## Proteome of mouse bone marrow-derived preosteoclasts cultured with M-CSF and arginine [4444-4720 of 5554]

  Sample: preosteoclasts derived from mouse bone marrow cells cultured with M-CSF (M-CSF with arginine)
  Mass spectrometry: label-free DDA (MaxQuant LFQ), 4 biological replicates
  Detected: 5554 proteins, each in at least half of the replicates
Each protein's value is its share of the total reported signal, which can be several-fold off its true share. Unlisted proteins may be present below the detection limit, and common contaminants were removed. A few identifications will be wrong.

| Rank | Gene | Description | Share (ppm) | Detected in |
| --- | --- | --- | --- | --- |
| 4444 | Ireb2 | Iron-responsive element-binding protein 2 | 8.8 | 4/4 |
| 4445 | Suox | Sulfite oxidase, mitochondrial | 8.8 | 4/4 |
| 4446 | Riok3 | Serine/threonine-protein kinase RIO3 | 8.8 | 4/4 |
| 4447 | Gsdme | Gasdermin-E | 8.8 | 4/4 |
| 4448 | Dus3l | tRNA-dihydrouridine(47) synthase [NAD(P)(+)]-like | 8.8 | 4/4 |
| 4449 | Deptor | DEP domain-containing mTOR-interacting protein | 8.8 | 4/4 |
| 4450 | Tab1 | TGF-beta-activated kinase 1 and MAP3K7-binding protein 1 | 8.8 | 4/4 |
| 4451 | Fhip2a | FHF complex subunit HOOK interacting protein 2A | 8.8 | 4/4 |
| 4452 | Gimap4 | GTPase IMAP family member 4 | 8.8 | 4/4 |
| 4453 | Ncapg2 | Condensin-2 complex subunit G2 | 8.8 | 4/4 |
| 4454 | Pcnt | Pericentrin | 8.8 | 4/4 |
| 4455 | Ttc27 | Tetratricopeptide repeat protein 27 | 8.8 | 4/4 |
| 4456 | Accs | 1-aminocyclopropane-1-carboxylate synthase-like protein 1 | 8.8 | 4/4 |
| 4457 | Abcg2 | Broad substrate specificity ATP-binding cassette transporter ABCG2 | 8.8 | 4/4 |
| 4458 | Rab24 | Ras-related protein Rab-24 | 8.8 | 4/4 |
| 4459 | Pogz | Pogo transposable element with ZNF domain | 8.8 | 4/4 |
| 4460 | Romo1 | Reactive oxygen species modulator 1 | 8.8 | 4/4 |
| 4461 | Abhd4 | (Lyso)-N-acylphosphatidylethanolamine lipase | 8.8 | 4/4 |
| 4462 | Scaf4 | SR-related and CTD-associated factor 4 | 8.8 | 4/4 |
| 4463 | Ralgapa2 | Ral GTPase-activating protein subunit alpha-2 | 8.8 | 4/4 |
| 4464 | Ero1b | ERO1-like protein beta | 8.8 | 4/4 |
| 4465 | Ehhadh | Peroxisomal bifunctional enzyme | 8.7 | 4/4 |
| 4466 | Dip2a | Disco-interacting protein 2 homolog A | 8.7 | 4/4 |
| 4467 | Ube2v2 | Ubiquitin-conjugating enzyme E2 variant 2 | 8.7 | 4/4 |
| 4468 | Vps37a | Vacuolar protein sorting-associated protein 37A | 8.7 | 4/4 |
| 4469 | Vps13d | Vacuolar protein sorting 13D | 8.7 | 4/4 |
| 4470 | Ifngr1 | Interferon gamma receptor 1 | 8.7 | 3/4 |
| 4471 | Il36g | Interleukin-36 gamma | 8.7 | 3/4 |
| 4472 | Cdk7 | Cyclin-dependent kinase 7 | 8.7 | 4/4 |
| 4473 | Ggcx | Vitamin K-dependent gamma-carboxylase | 8.7 | 4/4 |
| 4474 | Ints5 | Integrator complex subunit 5 | 8.7 | 3/4 |
| 4475 | Fam193a | Protein FAM193A | 8.7 | 3/4 |
| 4476 | Ascc2 | Activating signal cointegrator 1 complex subunit 2 | 8.7 | 4/4 |
| 4477 | Haus5 | HAUS augmin-like complex subunit 5 | 8.7 | 4/4 |
| 4478 | Slc36a1 | Proton-coupled amino acid transporter 1 | 8.6 | 2/4 |
| 4479 | Jagn1 | Protein jagunal homolog 1 | 8.6 | 4/4 |
| 4480 | Pusl1 | tRNA pseudouridine synthase-like 1 | 8.6 | 3/4 |
| 4481 | Nr3c1 | Glucocorticoid receptor | 8.6 | 4/4 |
| 4482 | Fbxw11 | F-box/WD repeat-containing protein 11 | 8.6 | 4/4 |
| 4483 | Txn2 | Thioredoxin, mitochondrial | 8.6 | 4/4 |
| 4484 | Nfkbib | NF-kappa-B inhibitor beta | 8.6 | 3/4 |
| 4485 | Uqcc1 | Ubiquinol-cytochrome c reductase complex assembly factor 1 | 8.6 | 4/4 |
| 4486 | Tgfbi | Transforming growth factor-beta-induced protein ig-h3 | 8.5 | 4/4 |
| 4487 | Prodh | Proline dehydrogenase 1, mitochondrial | 8.5 | 4/4 |
| 4488 | Cmtm6 | CKLF-like MARVEL transmembrane domain-containing protein 6 | 8.5 | 4/4 |
| 4489 | Sec14l1 | SEC14-like protein 1 | 8.5 | 4/4 |
| 4490 | Suz12 | Polycomb protein Suz12 | 8.5 | 4/4 |
| 4491 | Nvl | Nuclear valosin-containing protein-like | 8.5 | 3/4 |
| 4492 | Ppp1r10 | Serine/threonine-protein phosphatase 1 regulatory subunit 10 | 8.5 | 4/4 |
| 4493 | Wdr70 | WD repeat-containing protein 70 | 8.5 | 4/4 |
| 4494 | Tigar | Fructose-2,6-bisphosphatase TIGAR | 8.5 | 4/4 |
| 4495 | Cdk12 | Cyclin-dependent kinase 12 | 8.4 | 4/4 |
| 4496 | Polr2d | DNA-directed RNA polymerase II subunit RPB4 | 8.4 | 4/4 |
| 4497 | Mios | GATOR2 complex protein MIOS | 8.4 | 4/4 |
| 4498 | Ubxn7 | UBX domain-containing protein 7 | 8.4 | 4/4 |
| 4499 | Clpb | Mitochondrial disaggregase | 8.4 | 4/4 |
| 4500 | Fuom | Fucose mutarotase | 8.4 | 3/4 |
| 4501 | Slc26a11 | Sodium-independent sulfate anion transporter | 8.4 | 4/4 |
| 4502 | Tgfb1 | Transforming growth factor beta-1 proprotein | 8.4 | 4/4 |
| 4503 | Fbxl8 | F-box/LRR-repeat protein 8 | 8.4 | 3/4 |
| 4504 | LRWD1 | Leucine-rich repeat and WD repeat-containing protein 1 | 8.4 | 4/4 |
| 4505 | Fchsd2 | F-BAR and double SH3 domains protein 2 | 8.4 | 4/4 |
| 4506 | Zc3hc1 | Zinc finger C3HC-type protein 1 | 8.3 | 4/4 |
| 4507 | Yeats4 | YEATS domain-containing protein 4 | 8.3 | 4/4 |
| 4508 | Btd | Biotinidase | 8.3 | 4/4 |
| 4509 | Kmt5c | Histone-lysine N-methyltransferase KMT5C | 8.3 | 3/4 |
| 4510 | Dusp23 | Dual specificity protein phosphatase 23 | 8.3 | 4/4 |
| 4511 | Rtp4 | Receptor-transporting protein 4 | 8.3 | 4/4 |
| 4512 | Dusp12 | Dual specificity protein phosphatase 12 | 8.3 | 3/4 |
| 4513 | Pnp2 | Purine nucleoside phosphorylase | 8.3 | 4/4 |
| 4514 | Epg5 | Ectopic P granules protein 5 homolog | 8.3 | 4/4 |
| 4515 | Zbtb8os | Protein archease | 8.2 | 2/4 |
| 4516 | Zfyve1 | Zinc finger FYVE domain-containing protein 1 | 8.2 | 4/4 |
| 4517 | Gna11 | Guanine nucleotide-binding protein subunit alpha-11 | 8.2 | 3/4 |
| 4518 | Gstt1 | Glutathione S-transferase theta-1 | 8.2 | 3/4 |
| 4519 | Hs2st1 | Heparan sulfate 2-O-sulfotransferase 1 | 8.2 | 2/4 |
| 4520 | Wdr4 | tRNA (guanine-N(7)-)-methyltransferase non-catalytic subunit WDR4 | 8.2 | 4/4 |
| 4521 | Gins2 | DNA replication complex GINS protein PSF2 | 8.2 | 3/4 |
| 4522 | Sfxn5 | Sideroflexin-5 | 8.2 | 4/4 |
| 4523 | Thada | tRNA (32-2'-O)-methyltransferase regulator THADA | 8.2 | 4/4 |
| 4524 | Tbc1d24 | TBC1 domain family member 24 | 8.2 | 3/4 |
| 4525 | Isg20 | Interferon-stimulated gene 20 kDa protein | 8.2 | 4/4 |
| 4526 | Pkn2 | Serine/threonine-protein kinase N2 | 8.2 | 4/4 |
| 4527 | Srcap | Snf2-related CREBBP activator protein | 8.2 | 4/4 |
| 4528 | Bckdhb | 2-oxoisovalerate dehydrogenase subunit beta, mitochondrial | 8.1 | 3/4 |
| 4529 | Mvb12a | Multivesicular body subunit 12A | 8.1 | 4/4 |
| 4530 | Qsox2 | Sulfhydryl oxidase 2 | 8.1 | 4/4 |
| 4531 | Stx5 | Syntaxin-5 | 8.1 | 4/4 |
| 4532 | Polr1b | DNA-directed RNA polymerase I subunit RPA2 | 8.1 | 4/4 |
| 4533 | Atm | Serine-protein kinase ATM | 8.1 | 4/4 |
| 4534 | Med18 | Mediator of RNA polymerase II transcription subunit 18 | 8.1 | 3/4 |
| 4535 | Retreg3 | Reticulophagy regulator 3 | 8.1 | 4/4 |
| 4536 | Synrg | Synergin gamma | 8.1 | 4/4 |
| 4537 | Med12 | Mediator of RNA polymerase II transcription subunit 12 | 8.1 | 3/4 |
| 4538 | Prkd2 | Serine/threonine-protein kinase D2 | 8.1 | 4/4 |
| 4539 | Imp4 | U3 small nucleolar ribonucleoprotein protein IMP4 | 8.1 | 4/4 |
| 4540 | Emc4 | ER membrane protein complex subunit 4 | 8.1 | 4/4 |
| 4541 | Tifab | TRAF-interacting protein with FHA domain-containing protein B | 8 | 3/4 |
| 4542 | Ndufaf4 | NADH dehydrogenase [ubiquinone] 1 alpha subcomplex assembly factor 4 | 8 | 4/4 |
| 4543 | Fibp | Acidic fibroblast growth factor intracellular-binding protein | 8 | 4/4 |
| 4544 | Stxbp1 | Syntaxin-binding protein 1 | 8 | 4/4 |
| 4545 | Nemp1 | Nuclear envelope integral membrane protein 1 | 8 | 4/4 |
| 4546 | Sp1 | Transcription factor Sp1 | 8 | 4/4 |
| 4547 | Diablo | Diablo IAP-binding mitochondrial protein | 8 | 4/4 |
| 4548 | Cnot8 | CCR4-NOT transcription complex subunit 8 | 8 | 4/4 |
| 4549 | Pum1 | Pumilio homolog 1 | 8 | 4/4 |
| 4550 | Rcbtb2 | RCC1 and BTB domain-containing protein 2 | 8 | 4/4 |
| 4551 | Ndufaf1 | Complex I intermediate-associated protein 30, mitochondrial | 8 | 4/4 |
| 4552 | Phkg2 | Phosphorylase b kinase gamma catalytic chain, liver/testis isoform | 8 | 4/4 |
| 4553 | Zranb2 | Zinc finger Ran-binding domain-containing protein 2 | 8 | 3/4 |
| 4554 | Fbxo4 | F-box only protein 4 | 7.9 | 4/4 |
| 4555 | Tmcc3 | Transmembrane and coiled-coil domain protein 3 | 7.9 | 4/4 |
| 4556 | Txnl4a | Thioredoxin-like protein 4A | 7.9 | 4/4 |
| 4557 | Rex1bd | Required for excision 1-B domain-containing protein | 7.9 | 4/4 |
| 4558 | Crebbp | Histone lysine acetyltransferase CREBBP | 7.9 | 3/4 |
| 4559 | Oard1 | ADP-ribose glycohydrolase OARD1 | 7.9 | 3/4 |
| 4560 | Ddx31 | ATP-dependent DNA helicase DDX31 | 7.9 | 4/4 |
| 4561 | Ppfibp1 | Liprin-beta-1 | 7.9 | 4/4 |
| 4562 | Wdr47 | WD repeat-containing protein 47 | 7.9 | 2/4 |
| 4563 | Sacs | Sacsin | 7.9 | 2/4 |
| 4564 | Cacul1 | CDK2-associated and cullin domain-containing protein 1 | 7.9 | 4/4 |
| 4565 | Pdlim2 | PDZ and LIM domain protein 2 | 7.8 | 3/4 |
| 4566 | Tmem126a | Transmembrane protein 126A | 7.8 | 4/4 |
| 4567 | Galnt4 | Polypeptide N-acetylgalactosaminyltransferase 4 | 7.8 | 4/4 |
| 4568 | Eif1a | Eukaryotic translation initiation factor 1A | 7.8 | 2/4 |
| 4569 | Mrps14 | Small ribosomal subunit protein uS14m | 7.8 | 4/4 |
| 4570 | Araf | Serine/threonine-protein kinase A-Raf | 7.8 | 4/4 |
| 4571 | Cdc34 | Ubiquitin-conjugating enzyme E2 R1 | 7.8 | 4/4 |
| 4572 | Dmap1 | DNA methyltransferase 1-associated protein 1 | 7.8 | 4/4 |
| 4573 | Dmac2l | ATP synthase subunit s, mitochondrial | 7.8 | 4/4 |
| 4574 | Fxr2 | RNA-binding protein FXR2 | 7.8 | 4/4 |
| 4575 | Ccdc134 | Coiled-coil domain-containing protein 134 | 7.8 | 4/4 |
| 4576 | Zc3h11a | Zinc finger CCCH domain-containing protein 11A | 7.8 | 4/4 |
| 4577 | Edem3 | ER degradation-enhancing alpha-mannosidase-like protein 3 | 7.8 | 4/4 |
| 4578 | Ppp2cb | Serine/threonine-protein phosphatase 2A catalytic subunit beta isoform | 7.8 | 3/4 |
| 4579 | Mmab | Corrinoid adenosyltransferase MMAB | 7.7 | 4/4 |
| 4580 | Entpd5 | Ectonucleoside triphosphate diphosphohydrolase 5 | 7.7 | 4/4 |
| 4581 | Vps13b | Intermembrane lipid transfer protein VPS13B | 7.7 | 4/4 |
| 4582 | Cdk17 | Cyclin-dependent kinase 17 | 7.7 | 4/4 |
| 4583 | Lsm14a | Protein LSM14 homolog A | 7.7 | 4/4 |
| 4584 | Rnf25 | E3 ubiquitin-protein ligase RNF25 | 7.7 | 4/4 |
| 4585 | N4bp2l1 | NEDD4-binding protein 2-like 1 | 7.7 | 4/4 |
| 4586 | Tatdn1 | Deoxyribonuclease TATDN1 | 7.7 | 3/4 |
| 4587 | Lman2l | VIP36-like protein | 7.7 | 3/4 |
| 4588 | Sil1 | Nucleotide exchange factor SIL1 | 7.7 | 4/4 |
| 4589 | Ciao2a | Cytosolic iron-sulfur assembly component 2A | 7.7 | 4/4 |
| 4590 | Necap1 | Adaptin ear-binding coat-associated protein 1 | 7.7 | 4/4 |
| 4591 | Mettl26 | Methyltransferase-like 26 | 7.7 | 3/4 |
| 4592 | Dnajc24 | DnaJ homolog subfamily C member 24 | 7.7 | 4/4 |
| 4593 | Carhsp1 | Calcium-regulated heat stable protein 1 | 7.7 | 4/4 |
| 4594 | Parp2 | Poly [ADP-ribose] polymerase 2 | 7.7 | 4/4 |
| 4595 | Spin1 | Spindlin-1 | 7.7 | 3/4 |
| 4596 | Pithd1 | PITH domain-containing protein 1 | 7.6 | 4/4 |
| 4597 | Slfn9 | Schlafen family member 9 | 7.6 | 4/4 |
| 4598 | Ints12 | Integrator complex subunit 12 | 7.6 | 4/4 |
| 4599 | Tpcn2 | Two pore channel protein 2 | 7.6 | 3/4 |
| 4600 | Dpagt1 | UDP-N-acetylglucosamine--dolichyl-phosphate N-acetylglucosaminephosphotransferase | 7.6 | 3/4 |
| 4601 | Setdb1 | Histone-lysine N-methyltransferase SETDB1 | 7.6 | 4/4 |
| 4602 | Slpi | Antileukoproteinase | 7.6 | 4/4 |
| 4603 | Lrrc8d | Volume-regulated anion channel subunit LRRC8D | 7.6 | 4/4 |
| 4604 | Dennd1b | DENN domain-containing protein 1B | 7.6 | 4/4 |
| 4605 | Dipk1a | Divergent protein kinase domain 1A | 7.6 | 4/4 |
| 4606 | Tlr4 | Toll-like receptor 4 | 7.6 | 3/4 |
| 4607 | Ap4s1 | AP-4 complex subunit sigma-1 | 7.6 | 4/4 |
| 4608 | Mink1 | Misshapen-like kinase 1 | 7.5 | 4/4 |
| 4609 | Arhgef11 | Rho guanine nucleotide exchange factor 11 | 7.5 | 4/4 |
| 4610 | Gngt2 | Guanine nucleotide-binding protein G(I)/G(S)/G(O) subunit gamma-T2 | 7.5 | 3/4 |
| 4611 | Coq4 | Ubiquinone biosynthesis protein COQ4 homolog, mitochondrial | 7.5 | 4/4 |
| 4612 | Zeb2 | Zinc finger E-box-binding homeobox 2 | 7.5 | 4/4 |
| 4613 | Creld1 | Protein disulfide isomerase Creld1 | 7.5 | 4/4 |
| 4614 | B3gnt8 | UDP-GlcNAc:betaGal beta-1,3-N-acetylglucosaminyltransferase 8 | 7.5 | 4/4 |
| 4615 | Xpo6 | Exportin-6 | 7.5 | 4/4 |
| 4616 | Brpf1 | Peregrin | 7.5 | 3/4 |
| 4617 | Ccdc43 | Coiled-coil domain-containing protein 43 | 7.5 | 4/4 |
| 4618 | Xxylt1 | Xyloside xylosyltransferase 1 | 7.5 | 3/4 |
| 4619 | Pdp2 | [Pyruvate dehydrogenase [acetyl-transferring]]-phosphatase 2, mitochondrial | 7.4 | 4/4 |
| 4620 | Slc25a16 | Solute carrier family 25 member 16 | 7.4 | 4/4 |
| 4621 | Med30 | Mediator of RNA polymerase II transcription subunit 30 | 7.4 | 3/4 |
| 4622 | Glipr1 | Glioma pathogenesis-related protein 1 | 7.4 | 4/4 |
| 4623 | Mon1b | Vacuolar fusion protein MON1 homolog B | 7.4 | 4/4 |
| 4624 | Fry | Protein furry homolog | 7.4 | 4/4 |
| 4625 | Malt1 | Mucosa-associated lymphoid tissue lymphoma translocation protein 1 homolog | 7.4 | 4/4 |
| 4626 | Abcd4 | Lysosomal cobalamin transporter ABCD4 | 7.4 | 4/4 |
| 4627 | Ndrg3 | Protein NDRG3 | 7.4 | 3/4 |
| 4628 | Tgoln1/Tgoln2 | Trans-Golgi network integral membrane protein 1 | 7.4 | 4/4 |
| 4629 | Mrpl57 | Large ribosomal subunit protein mL63 | 7.4 | 3/4 |
| 4630 | Ncor2 | Nuclear receptor corepressor 2 | 7.4 | 4/4 |
| 4631 | Tdp1 | Tyrosyl-DNA phosphodiesterase 1 | 7.4 | 4/4 |
| 4632 | Tec | Tyrosine-protein kinase Tec | 7.4 | 4/4 |
| 4633 | Spart | Spartin | 7.3 | 3/4 |
| 4634 | Pisd | Phosphatidylserine decarboxylase proenzyme, mitochondrial | 7.3 | 4/4 |
| 4635 | Polr1d | DNA-directed RNA polymerases I and III subunit RPAC2 | 7.3 | 3/4 |
| 4636 | Mindy3 | Ubiquitin carboxyl-terminal hydrolase MINDY-3 | 7.3 | 4/4 |
| 4637 | Arhgap12 | Rho GTPase-activating protein 12 | 7.3 | 4/4 |
| 4638 | Cox20 | Cytochrome c oxidase assembly protein COX20, mitochondrial | 7.3 | 4/4 |
| 4639 | Dipk2a | Divergent protein kinase domain 2A | 7.3 | 3/4 |
| 4640 | Lrrk2 | Leucine-rich repeat serine/threonine-protein kinase 2 | 7.3 | 4/4 |
| 4641 | Hacl1 | 2-hydroxyacyl-CoA lyase 1 | 7.3 | 3/4 |
| 4642 | Aim2 | Interferon-inducible protein AIM2 | 7.3 | 4/4 |
| 4643 | Pars2 | Probable proline--tRNA ligase, mitochondrial | 7.3 | 4/4 |
| 4644 | Mrpl30 | Large ribosomal subunit protein uL30m | 7.3 | 4/4 |
| 4645 | Fdx1 | Adrenodoxin, mitochondrial | 7.2 | 3/4 |
| 4646 | Isg20l2 | Interferon-stimulated 20 kDa exonuclease-like 2 | 7.2 | 4/4 |
| 4647 | Mllt1 | Btk-PH-domain binding protein | 7.2 | 4/4 |
| 4648 | Chst12 | Carbohydrate sulfotransferase 12 | 7.2 | 4/4 |
| 4649 | Tomm7 | Mitochondrial import receptor subunit TOM7 homolog | 7.2 | 2/4 |
| 4650 | Sash1 | SAM and SH3 domain-containing protein 1 | 7.2 | 4/4 |
| 4651 | Gnpat | Dihydroxyacetone phosphate acyltransferase | 7.2 | 4/4 |
| 4652 | Hus1 | Checkpoint protein HUS1 | 7.2 | 4/4 |
| 4653 | Sp140 | Sp140 nuclear body protein | 7.2 | 4/4 |
| 4654 | Palm | Paralemmin-1 | 7.2 | 4/4 |
| 4655 | Rab13 | Ras-related protein Rab-13 | 7.2 | 3/4 |
| 4656 | Stn1 | CST complex subunit STN1 | 7.2 | 4/4 |
| 4657 | Elp4 | Elongator complex protein 4 | 7.2 | 4/4 |
| 4658 | Mettl1 | tRNA (guanine-N(7)-)-methyltransferase | 7.2 | 4/4 |
| 4659 | Mtres1 | Mitochondrial transcription rescue factor 1 | 7.2 | 3/4 |
| 4660 | Kcmf1 | E3 ubiquitin-protein ligase KCMF1 | 7.1 | 4/4 |
| 4661 | Zfx | Zinc finger X-chromosomal protein | 7.1 | 4/4 |
| 4662 | Otud6b | Deubiquitinase OTUD6B | 7.1 | 3/4 |
| 4663 | Alox12 | Polyunsaturated fatty acid lipoxygenase ALOX12 | 7.1 | 3/4 |
| 4664 | Ap4b1 | AP-4 complex subunit beta-1 | 7.1 | 3/4 |
| 4665 | Cip2a | Protein CIP2A | 7.1 | 4/4 |
| 4666 | Dnajc16 | DnaJ homolog subfamily C member 16 | 7.1 | 4/4 |
| 4667 | Ddhd1 | Phospholipase DDHD1 | 7.1 | 4/4 |
| 4668 | Pros1 | Vitamin K-dependent protein S | 7 | 4/4 |
| 4669 | Rpap1 | RNA polymerase II-associated protein 1 | 7 | 4/4 |
| 4670 | Fahd2a | Oxaloacetate tautomerase Fahd2a, mitochondrial | 7 | 4/4 |
| 4671 | Slc35e1 | Solute carrier family 35 member E1 | 7 | 4/4 |
| 4672 | Rnf149 | E3 ubiquitin-protein ligase RNF149 | 7 | 4/4 |
| 4673 | Trpv4 | Transient receptor potential cation channel subfamily V member 4 | 7 | 4/4 |
| 4674 | Tmf1 | TATA element modulatory factor | 7 | 4/4 |
| 4675 | Mrpl55 | Large ribosomal subunit protein mL55 | 7 | 4/4 |
| 4676 | Alg10b | Dol-P-Glc:Glc(2)Man(9)GlcNAc(2)-PP-Dol alpha-1,2-glucosyltransferase | 7 | 3/4 |
| 4677 | Impact | Protein IMPACT | 7 | 4/4 |
| 4678 | Tut1 | Speckle targeted PIP5K1A-regulated poly(A) polymerase | 7 | 4/4 |
| 4679 | Phax | Phosphorylated adapter RNA export protein | 7 | 2/4 |
| 4680 | B3GNT2 | N-acetyllactosaminide beta-1,3-N-acetylglucosaminyltransferase 2 | 7 | 3/4 |
| 4681 | Akap9 | A-kinase anchor protein 9 | 7 | 3/4 |
| 4682 | Yrdc | Threonylcarbamoyl-AMP synthase | 7 | 3/4 |
| 4683 | Ubqln4 | Ubiquilin-4 | 7 | 3/4 |
| 4684 | Mblac1 | Metallo-beta-lactamase domain-containing protein 1 | 6.9 | 4/4 |
| 4685 | Nsun6 | tRNA (cytosine(72)-C(5))-methyltransferase NSUN6 | 6.9 | 4/4 |
| 4686 | Ifnar2 | Interferon alpha/beta receptor 2 | 6.9 | 4/4 |
| 4687 | Ldlr | Low-density lipoprotein receptor | 6.9 | 3/4 |
| 4688 | Nme7 | Nucleoside diphosphate kinase homolog 7 | 6.9 | 4/4 |
| 4689 | Focad | Focadhesin | 6.9 | 4/4 |
| 4690 | Pals2 | Protein PALS2 | 6.9 | 4/4 |
| 4691 | Agpat2 | 1-acyl-sn-glycerol-3-phosphate acyltransferase beta | 6.9 | 4/4 |
| 4692 | Bltp3a | Bridge-like lipid transfer protein family member 3A | 6.9 | 4/4 |
| 4693 | Nars2 | Asparaginyl-tRNA synthetase | 6.9 | 4/4 |
| 4694 | Tmem175 | Endosomal/lysosomal proton channel TMEM175 | 6.9 | 4/4 |
| 4695 | Zmynd8 | Zinc finger, MYND-type containing 8 | 6.9 | 3/4 |
| 4696 | Otud4 | OTU domain-containing protein 4 | 6.9 | 4/4 |
| 4697 | Casp2 | Caspase-2 | 6.9 | 3/4 |
| 4698 | Hdac3 | Histone deacetylase 3 | 6.9 | 4/4 |
| 4699 | Qtrt2 | Queuine tRNA-ribosyltransferase accessory subunit 2 | 6.9 | 4/4 |
| 4700 | Dcaf13 | DDB1- and CUL4-associated factor 13 | 6.9 | 4/4 |
| 4701 | Med20 | Mediator of RNA polymerase II transcription subunit 20 | 6.8 | 4/4 |
| 4702 | Dph1 | 2-(3-amino-3-carboxypropyl)histidine synthase subunit 1 | 6.8 | 4/4 |
| 4703 | Ncbp3 | Nuclear cap-binding protein subunit 3 | 6.8 | 2/4 |
| 4704 | Aatk | Serine/threonine-protein kinase LMTK1 | 6.8 | 3/4 |
| 4705 | Ythdf2 | YTH domain-containing family protein 2 | 6.8 | 4/4 |
| 4706 | Pold3 | DNA polymerase delta subunit 3 | 6.8 | 4/4 |
| 4707 | Galt | Galactose-1-phosphate uridylyltransferase | 6.8 | 4/4 |
| 4708 | Slc35c1 | GDP-fucose transporter 1 | 6.8 | 4/4 |
| 4709 | Mtg1 | Mitochondrial ribosome-associated GTPase 1 | 6.8 | 3/4 |
| 4710 | Nck2 | Cytoplasmic protein NCK2 | 6.8 | 4/4 |
| 4711 | Mrpl53 | Large ribosomal subunit protein mL53 | 6.8 | 3/4 |
| 4712 | Eif2ak4 | eIF-2-alpha kinase GCN2 | 6.8 | 4/4 |
| 4713 | Myl4 | Myosin light chain 4 | 6.8 | 3/4 |
| 4714 | Rnf126 | E3 ubiquitin-protein ligase RNF126 | 6.7 | 3/4 |
| 4715 | Tubgcp4 | Gamma-tubulin complex component 4 | 6.7 | 4/4 |
| 4716 | Clec4d | C-type lectin domain family 4 member D | 6.7 | 3/4 |
| 4717 | Itprip | Inositol 1,4,5-trisphosphate receptor-interacting protein | 6.7 | 4/4 |
| 4718 | Slc9a6 | Sodium/hydrogen exchanger 6 | 6.7 | 3/4 |
| 4719 | Ids | Iduronate 2-sulfatase | 6.7 | 4/4 |
| 4720 | Cdc123 | Translation initiation factor eIF2 assembly protein | 6.7 | 4/4 |